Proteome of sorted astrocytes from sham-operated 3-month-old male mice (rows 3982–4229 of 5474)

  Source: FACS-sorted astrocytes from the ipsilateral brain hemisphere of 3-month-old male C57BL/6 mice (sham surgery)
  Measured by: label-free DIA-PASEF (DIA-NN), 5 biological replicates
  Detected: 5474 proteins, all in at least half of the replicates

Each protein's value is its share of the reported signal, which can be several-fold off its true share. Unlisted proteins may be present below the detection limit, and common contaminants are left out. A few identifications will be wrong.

rank	symbol	accession	protein	share (ppm)	found_in
3982	Tead1	P30051	Transcriptional enhancer factor TEF-1	22	5/5
3983	Prps1l1	Q8C5R8	ribose-phosphate diphosphokinase	22	4/5
3984	Spa17	Q62252	Sperm surface protein Sp17	22	5/5
3985	Mrpl1	Q99N96	Large ribosomal subunit protein uL1m	21	5/5
3986	Bicd1	Q8BR07	Protein bicaudal D homolog 1	21	5/5
3987	Vasp	P70460	Vasodilator-stimulated phosphoprotein	21	5/5
3988	Med23	Q80YQ2	Mediator of RNA polymerase II transcription subunit 23	21	5/5
3989	Fgb	Q8K0E8	Fibrinogen beta chain	21	4/5
3990	Iap	P03975	IgE-binding protein	21	5/5
3991	Sec62	Q8BU14	Translocation protein SEC62	21	5/5
3992	Mylk2	Q8VCR8	Myosin light chain kinase 2, skeletal/cardiac muscle	21	3/5
3993	Gpc5	Q8CAL5	Glypican-5	21	4/5
3994	Elac2	Q80Y81	Zinc phosphodiesterase ELAC protein 2	21	5/5
3995	Rpl36a	P83882	Large ribosomal subunit protein eL42	21	4/5
3996	Dclk1	Q9JLM8	Serine/threonine-protein kinase DCLK1	21	5/5
3997	Ccs	Q9WU84	Copper chaperone for superoxide dismutase	21	5/5
3998	Arhgef40	Q3UPH7	Rho guanine nucleotide exchange factor 40	21	5/5
3999	Mars2	Q499X9	Methionine--tRNA ligase, mitochondrial	21	5/5
4000	Galnt7	Q80VA0	N-acetylgalactosaminyltransferase 7	21	5/5
4001	Comtd1	Q8BIG7	Catechol O-methyltransferase domain-containing protein 1	21	5/5
4002	Cutc	Q9D8X1	Copper homeostasis protein cutC homolog	21	5/5
4003	Q91WE4	Q91WE4	UPF0729 protein C18orf32 homolog	21	5/5
4004	Ctsh	P49935	Pro-cathepsin H	21	4/5
4005	Atn1	O35126	Atrophin-1	21	5/5
4006	Slc7a2	P18581	Cationic amino acid transporter 2	21	5/5
4007	Ncbp3	Q8BZR9	Nuclear cap-binding protein subunit 3	21	4/5
4008	Manea	Q6NXH2	Glycoprotein endo-alpha-1,2-mannosidase	21	4/5
4009	Tmem33	Q9CR67	Transmembrane protein 33	21	5/5
4010	Gak	Q99KY4	Cyclin-G-associated kinase	21	5/5
4011	Q9CPS8	Q9CPS8	Small membrane A-kinase anchor protein	21	5/5
4012	Cldn10	Q9Z0S6	Claudin-10	21	3/5
4013	Ctc1	Q5SUQ9	CST complex subunit CTC1	21	5/5
4014	Usp15	Q8R5H1	Ubiquitin carboxyl-terminal hydrolase 15	21	5/5
4015	Sox9	Q04887	Transcription factor SOX-9	21	4/5
4016	H2-Ea	P14439	H-2 class II histocompatibility antigen, E-U alpha chain	21	4/5
4017	Ubr3	Q5U430	E3 ubiquitin-protein ligase UBR3	21	5/5
4018	Ptpn1	P35821	Tyrosine-protein phosphatase non-receptor type 1	21	5/5
4019	Kcna1	P16388	Potassium voltage-gated channel subfamily A member 1	21	4/5
4020	Tmtc3	Q8BRH0	Protein O-mannosyl-transferase TMTC3	21	4/5
4021	Golm1	Q91XA2	Golgi membrane protein 1	21	5/5
4022	Tcf4	Q60722	Transcription factor 4	21	5/5
4023	Rasa3	Q60790	Ras GTPase-activating protein 3	21	5/5
4024	Nr2c2	P49117	Nuclear receptor subfamily 2 group C member 2	21	5/5
4025	Nubpl	Q9CWD8	Iron-sulfur cluster transfer protein NUBPL	21	4/5
4026	Samd1	D3YXK1	Sterile alpha motif domain-containing protein 1	21	5/5
4027	Pcif1	P59114	mRNA (2'-O-methyladenosine-N(6)-)-methyltransferase	21	5/5
4028	Rcn3	Q8BH97	Reticulocalbin-3	21	5/5
4029	Ift25	Q9D6H2	Intraflagellar transport protein 25 homolog	21	5/5
4030	Anapc7	Q9WVM3	Anaphase-promoting complex subunit 7	21	5/5
4031	Coq4	Q8BGB8	Ubiquinone biosynthesis protein COQ4 homolog, mitochondrial	21	5/5
4032	Szrd1	Q6NXN1	SUZ RNA-binding domain-containing	21	5/5
4033	Rab34	Q64008	Ras-related protein Rab-34	21	5/5
4034	Aup1	P70295	Lipid droplet-regulating VLDL assembly factor AUP1	21	5/5
4035	Msl1	Q6PDM1	Male-specific lethal 1 homolog	21	5/5
4036	Eif2a	Q8BJW6	Eukaryotic translation initiation factor 2A	21	5/5
4037	Ppp1r12c	Q3UMT1	Protein phosphatase 1 regulatory subunit 12C	21	5/5
4038	Limd1	Q9QXD8	LIM domain-containing protein 1	21	5/5
4039	Ankrd17	Q99NH0	Ankyrin repeat domain-containing protein 17	21	5/5
4040	Rusf1	A0A0R4J0B5	RUS family member 1	21	5/5
4041	Dock4	P59764	Dedicator of cytokinesis protein 4	21	5/5
4042	Ift46	Q9DB07	Intraflagellar transport protein 46 homolog	21	4/5
4043	Mtmr1	Q9Z2C4	Phosphatidylinositol-3-phosphate phosphatase MTMR1	21	5/5
4044	Prpf39	Q8K2Z2	Pre-mRNA-processing factor 39	21	5/5
4045	Aspscr1	Q8VBT9	Tether containing UBX domain for GLUT4	21	4/5
4046	Atxn1l	P0C7T6	Ataxin-1-like	21	5/5
4047	Wdr43	Q6ZQL4	WD repeat-containing protein 43	21	4/5
4048	Zmym2	Q9CU65	Zinc finger MYM-type protein 2	21	5/5
4049	Rpe	Q8VEE0	Ribulose-phosphate 3-epimerase	21	5/5
4050	Adgre5	Q9Z0M6	Adhesion G protein-coupled receptor E5	21	5/5
4051	Akap11	E9Q777	A kinase anchor protein 11	21	4/5
4052	Ppp1r8	Q8R3G1	Nuclear inhibitor of protein phosphatase 1	21	5/5
4053	Cacna2d2	Q6PHS9	Voltage-dependent calcium channel subunit alpha-2/delta-2	21	5/5
4054	Bcr	Q6PAJ1	Breakpoint cluster region protein	21	5/5
4055	Zhx1	P70121	Zinc fingers and homeoboxes protein 1	21	5/5
4056	Eef1a2	P62631	Elongation factor 1-alpha 2	21	5/5
4057	Cadps	Q80TJ1	Calcium-dependent secretion activator 1	21	5/5
4058	Arhgef10l	A2AWP8	Rho guanine nucleotide exchange factor 10-like protein	21	5/5
4059	Naa30	Q8CES0	N-alpha-acetyltransferase 30	21	5/5
4060	Exosc3	Q7TQK4	Exosome complex component RRP40	21	5/5
4061	Nxt2	Q3UNA4	NTF2-related export protein 2	21	5/5
4062	Zfyve1	Q810J8	Zinc finger FYVE domain-containing protein 1	21	5/5
4063	Gjb6	P70689	Gap junction beta-6 protein	21	5/5
4064	Hikeshi	Q9DD02	Protein Hikeshi	21	4/5
4065	Vamp5	Q9Z2P8	Vesicle-associated membrane protein 5	21	5/5
4066	Bag4	Q8CI61	BAG family molecular chaperone regulator 4	21	4/5
4067	Exog	Q8C163	Nuclease EXOG, mitochondrial	21	5/5
4068	Polr3b	P59470	DNA-directed RNA polymerase III subunit RPC2	21	4/5
4069	Dync1i1	O88485	Cytoplasmic dynein 1 intermediate chain 1	21	3/5
4070	Ddx49	Q4FZF3	Probable ATP-dependent RNA helicase DDX49	21	3/5
4071	Cyfip2	Q5SQX6	Cytoplasmic FMR1-interacting protein 2	21	3/5
4072	Mcm2	P97310	DNA replication licensing factor MCM2	21	4/5
4073	Klf3	Q60980	Krueppel-like factor 3	21	5/5
4074	Cnot1	Q6ZQ08	CCR4-NOT transcription complex subunit 1	21	5/5
4075	Hlcs	Q920N2	Biotin--protein ligase	21	5/5
4076	Dut	Q9CQ43	Deoxyuridine 5'-triphosphate nucleotidohydrolase	21	5/5
4077	Serpinb2	P12388	Plasminogen activator inhibitor 2, macrophage	21	5/5
4078	Mipep	A6H611	Mitochondrial intermediate peptidase	21	5/5
4079	Ccdc12	Q8R344	Coiled-coil domain-containing protein 12	21	5/5
4080	Ccdc39	Q9D5Y1	Coiled-coil domain-containing protein 39	21	5/5
4081	Ube4a	E9Q735	Ubiquitin conjugation factor E4 A	21	5/5
4082	Slc12a4	Q9JIS8	Solute carrier family 12 member 4	21	5/5
4083	Znf219	Q6IQX8	Zinc finger protein 219	21	5/5
4084	Nck2	O55033	Cytoplasmic protein NCK2	21	5/5
4085	Calcoco1	Q8CGU1	Calcium-binding and coiled-coil domain-containing protein 1	20	5/5
4086	Exoc5	Q3TPX4	Exocyst complex component 5	20	5/5
4087	Nat1	P50294	Arylamine N-acetyltransferase 1	20	5/5
4088	Ptpn6	P29351	Tyrosine-protein phosphatase non-receptor type 6	20	5/5
4089	Thumpd3	P97770	tRNA (guanine(6)-N(2))-methyltransferase THUMP3	20	5/5
4090	Xpot	Q9CRT8	Exportin-T	20	5/5
4091	Zranb2	Q9R020	Zinc finger Ran-binding domain-containing protein 2	20	5/5
4092	Gale	Q8R059	UDP-glucose 4-epimerase	20	5/5
4093	Sod3	O09164	Extracellular superoxide dismutase [Cu-Zn]	20	4/5
4094	Akt1s1	Q9D1F4	Proline-rich AKT1 substrate 1	20	4/5
4095	Phax	Q9JJT9	Phosphorylated adapter RNA export protein	20	5/5
4096	Gnptab	Q69ZN6	N-acetylglucosamine-1-phosphotransferase subunits alpha/beta	20	5/5
4097	Ccdc33	Q3ULW6	Coiled-coil domain-containing protein 33	20	5/5
4098	Selenos	Q9BCZ4	Selenoprotein S	20	5/5
4099	Ppfibp2	O35711	Liprin-beta-2	20	5/5
4100	Arln	Q99M08	Sarcoplasmic/endoplasmic reticulum calcium ATPase regulator ARLN	20	3/5
4101	Nrdc	Q8BHG1	Nardilysin	20	5/5
4102	Adam23	Q9R1V7	Disintegrin and metalloproteinase domain-containing protein 23	20	5/5
4103	Men1	O88559	Menin	20	5/5
4104	Casp3	P70677	Caspase-3	20	4/5
4105	Camsap2	Q8C1B1	Calmodulin-regulated spectrin-associated protein 2	20	5/5
4106	Tars3	Q8BLY2	Threonine--tRNA ligase 2, cytoplasmic	20	5/5
4107	Vamp1	Q62442	Vesicle-associated membrane protein 1	20	5/5
4108	Spast	Q9QYY8	Spastin	20	5/5
4109	Msh2	P43247	DNA mismatch repair protein Msh2	20	5/5
4110	Mrpl47	Q8K2Y7	Large ribosomal subunit protein uL29m	20	4/5
4111	Kdm5c	P41230	Lysine-specific demethylase 5C	20	4/5
4112	E2f4	Q8R0K9	Transcription factor E2F4	20	4/5
4113	Sh3pxd2b	A2AAY5	SH3 and PX domain-containing protein 2B	20	5/5
4114	Zfa	P23607		20	5/5
4115	Tmem62	Q8BXJ9	Transmembrane protein 62	20	5/5
4116	Dhx30	Q99PU8	ATP-dependent RNA helicase DHX30	20	5/5
4117	Cdh13	Q9WTR5	Cadherin-13	20	5/5
4118	Eif2b3	B1AUN2	Translation initiation factor eIF2B subunit gamma	20	5/5
4119	Morf4l1	P60762	Mortality factor 4-like protein 1	20	5/5
4120	Vtn	P29788	Vitronectin	20	4/5
4121	Zfyve21	Q8VCM3	Zinc finger FYVE domain-containing protein 21	20	5/5
4122	Fmr1	P35922	Fragile X messenger ribonucleoprotein 1	20	5/5
4123	Oard1	Q8R5F3	ADP-ribose glycohydrolase OARD1	20	5/5
4124	Plin1	Q8CGN5	Perilipin-1	20	3/5
4125	Commd8	Q9CZG3	COMM domain-containing protein 8	20	4/5
4126	Abtb2	Q7TQI7	Ankyrin repeat and BTB/POZ domain-containing protein 2	20	4/5
4127	Sts	P50427	Steryl-sulfatase	20	5/5
4128	Ccdc126	Q8BIS8	Coiled-coil domain-containing protein 126	20	5/5
4129	Alg5	Q9DB25	Dolichyl-phosphate beta-glucosyltransferase	20	5/5
4130	Fez2	Q6TYB5	Fasciculation and elongation protein zeta-2	20	5/5
4131	Paxbp1	P58501	PAX3- and PAX7-binding protein 1	20	4/5
4132	Dhodh	O35435	Dihydroorotate dehydrogenase (quinone), mitochondrial	20	5/5
4133	Rxrb	P28704	Retinoic acid receptor RXR-beta	20	5/5
4134	Ints2	Q80UK8	Integrator complex subunit 2	20	4/5
4135	Plekhh1	Q80TI1	Pleckstrin homology domain-containing family H member 1	20	4/5
4136	Fbxo7	Q3U7U3	F-box only protein 7	20	5/5
4137	Hspb8	Q9JK92	Heat shock protein beta-8	20	5/5
4138	Erlec1	Q8VEH8	Endoplasmic reticulum lectin 1	20	5/5
4139	Tm9sf1	Q9DBU0	Transmembrane 9 superfamily member 1	20	4/5
4140	Baiap2	Q8BKX1	BAR/IMD domain-containing adapter protein 2	20	5/5
4141	Prelid3a	Q8VE85	PRELI domain containing protein 3A	20	4/5
4142	Lamtor5	Q9D1L9	Ragulator complex protein LAMTOR5	20	5/5
4143	Cnn2	Q08093	Calponin-2	20	4/5
4144	Stx18	Q8VDS8	Syntaxin-18	20	4/5
4145	Pygl	Q9ET01	Glycogen phosphorylase, liver form	20	5/5
4146	Cpeb2	Q812E0	Cytoplasmic polyadenylation element-binding protein 2	20	5/5
4147	Prox1	P48437	Prospero homeobox protein 1	20	4/5
4148	Pole3	Q9JKP7	DNA polymerase epsilon subunit 3	20	5/5
4149	Gpx7	Q99LJ6	Glutathione peroxidase 7	20	5/5
4150	Pcf11	G3X9Z4	Pre-mRNA cleavage complex 2 protein Pcf11	20	5/5
4151	Vps41	Q5KU39	Vacuolar protein sorting-associated protein 41 homolog	20	5/5
4152	Kalrn	A2CG49	Kalirin	20	5/5
4153	Tmem59	Q9QY73	Transmembrane protein 59	20	5/5
4154	Rbm12b2	Q66JV4	RNA-binding protein 12B-B	20	5/5
4155	Rap1gap	A2ALS5	Rap1 GTPase-activating protein 1	20	5/5
4156	Gtpbp4	Q99ME9	GTP-binding protein 4	20	5/5
4157	Mrpl21	Q9D1N9	Large ribosomal subunit protein bL21m	20	5/5
4158	C4b	P01029	Complement C4-B	20	5/5
4159	Med1	Q925J9	Mediator of RNA polymerase II transcription subunit 1	20	5/5
4160	Pafah1b3	Q61205	Platelet-activating factor acetylhydrolase IB subunit alpha1	20	5/5
4161	Npm3	Q9CPP0	Nucleoplasmin-3	20	4/5
4162	Akap10	O88845	A-kinase anchor protein 10, mitochondrial	20	5/5
4163	Chst10	Q6PGK7	Carbohydrate sulfotransferase 10	20	5/5
4164	Gid4	Q9CPY6	Glucose-induced degradation protein 4 homolog	19	5/5
4165	Atf7	Q8R0S1	Cyclic AMP-dependent transcription factor ATF-7	19	5/5
4166	Ubac1	Q8VDI7	Ubiquitin-associated domain-containing protein 1	19	5/5
4167	Pter	Q60866	N-acetyltaurine hydrolase	19	5/5
4168	Cwc27	Q3TKY6	Spliceosome-associated protein CWC27 homolog	19	5/5
4169	Os9	Q8K2C7	Protein OS-9	19	5/5
4170	Nme7	Q9QXL8	Nucleoside diphosphate kinase homolog 7	19	4/5
4171	Gbp2	Q9Z0E6	Guanylate-binding protein 2	19	5/5
4172	Ca14	Q9WVT6	Carbonic anhydrase 14	19	5/5
4173	Lrrc8c	Q8R502	Volume-regulated anion channel subunit LRRC8C	19	5/5
4174	Agap1	Q8BXK8	Arf-GAP with GTPase, ANK repeat and PH domain-containing protein 1	19	4/5
4175	Ddx47	Q9CWX9	Probable ATP-dependent RNA helicase DDX47	19	5/5
4176	Alox5ap	P30355	Arachidonate 5-lipoxygenase-activating protein	19	4/5
4177	Mrpl17	Q9D8P4	Large ribosomal subunit protein bL17m	19	5/5
4178	St3gal2	Q11204	CMP-N-acetylneuraminate-beta-galactosamide-alpha-2,3-sialyltransferase 2	19	4/5
4179	Naa15	Q80UM3	N-alpha-acetyltransferase 15, NatA auxiliary subunit	19	5/5
4180	Ubap1	Q8BH48	Ubiquitin-associated protein 1	19	5/5
4181	Acss3	Q14DH7	Acyl-CoA synthetase short-chain family member 3, mitochondrial	19	5/5
4182	Lrba	Q9ESE1	Lipopolysaccharide-responsive and beige-like anchor protein	19	5/5
4183	Megf10	Q6DIB5	Multiple epidermal growth factor-like domains protein 10	19	4/5
4184	Nab1	Q61122	NGFI-A-binding protein 1	19	5/5
4185	Anapc5	Q8BTZ4	Anaphase-promoting complex subunit 5	19	5/5
4186	Ube2j1	Q9JJZ4	Ubiquitin-conjugating enzyme E2 J1	19	5/5
4187	Soat1	Q61263	Sterol O-acyltransferase 1	19	5/5
4188	Ift43	Q9DA69	Intraflagellar transport protein 43 homolog	19	3/5
4189	Hdac4	Q6NZM9	Histone deacetylase 4	19	5/5
4190	Ankle2	Q6P1H6	Ankyrin repeat and LEM domain-containing protein 2	19	5/5
4191	Angel2	Q8K1C0	Protein angel homolog 2	19	5/5
4192	Wdr13	Q91V09	WD repeat-containing protein 13	19	5/5
4193	Gas7	Q60780	Growth arrest-specific protein 7	19	5/5
4194	Rab39b	Q8BHC1	Ras-related protein Rab-39B	19	5/5
4195	Glt8d1	Q6NSU3	Glycosyltransferase 8 domain-containing protein 1	19	5/5
4196	Adgrb1	Q3UHD1	Adhesion G protein-coupled receptor B1	19	5/5
4197	Il6st	Q00560	Interleukin-6 receptor subunit beta	19	5/5
4198	Rbbp6	P97868	E3 ubiquitin-protein ligase RBBP6	19	5/5
4199	Gmppa	Q922H4	Mannose-1-phosphate guanylyltransferase regulatory subunit alpha	19	5/5
4200	Tanc1	Q0VGY8	Protein TANC1	19	3/5
4201	Tmed1	Q3V009	Transmembrane emp24 domain-containing protein 1	19	4/5
4202	Nbas	E9Q411	Neuroblastoma amplified sequence	19	5/5
4203	Miga2	Q8BK03	Mitoguardin 2	19	4/5
4204	Itpr1	P11881	Inositol 1,4,5-trisphosphate-gated calcium channel ITPR1	19	5/5
4205	Tssc4	Q9JHE7	U5 small nuclear ribonucleoprotein TSSC4	19	5/5
4206	Ssu72	Q9CY97	RNA polymerase II subunit A C-terminal domain phosphatase SSU72	19	5/5
4207	Rtf1	A2AQ19	RNA polymerase-associated protein RTF1 homolog	19	4/5
4208	Ramac	Q9CQY2	RNA guanine-N7 methyltransferase activating subunit	19	4/5
4209	Zc3h7b	F8VPP8	Zinc finger CCCH type containing 7B	19	5/5
4210	Mprip	P97434	Myosin phosphatase Rho-interacting protein	19	5/5
4211	Sgtb	Q8VD33	Small glutamine-rich tetratricopeptide repeat-containing protein beta	19	5/5
4212	Myo7a	P97479	Unconventional myosin-VIIa	19	5/5
4213	Lonp2	Q9DBN5	Lon protease homolog 2, peroxisomal	19	5/5
4214	Vps26c	O35075	Vacuolar protein sorting-associated protein 26C	19	5/5
4215	Aldh3b1	Q80VQ0	Aldehyde dehydrogenase family 3 member B1	19	5/5
4216	Prcc	Q9EQC8	Papillary Renal Cell carcinoma (Translocation-associated)	19	5/5
4217	Slc25a31	Q3V132	ADP/ATP translocase 4	19	5/5
4218	Adck1	Q9D0L4	AarF domain-containing protein kinase 1	19	5/5
4219	Tnfaip8	Q921Z5	Tumor necrosis factor alpha-induced protein 8	19	4/5
4220	Ttc9c	Q810A3	Tetratricopeptide repeat protein 9C	19	5/5
4221	Chd8	Q09XV5	Chromodomain-helicase-DNA-binding protein 8	19	5/5
4222	Serpinb13	Q8CDC0	Serpin B13	19	5/5
4223	Pltp	P55065	Phospholipid transfer protein	19	5/5
4224	Abhd14a	E9PW22	Protein ABHD14A	19	4/5
4225	Brd7	O88665	Bromodomain-containing protein 7	19	5/5
4226	Vti1a	O89116	Vesicle transport through interaction with t-SNAREs homolog 1A	19	4/5
4227	Cog3	Q8CI04	Conserved oligomeric Golgi complex subunit 3	19	5/5
4228	Upp1	P52624	Uridine phosphorylase 1	19	4/5
4229	Aida	Q8C4Q6	Axin interactor, dorsalization-associated protein	19	5/5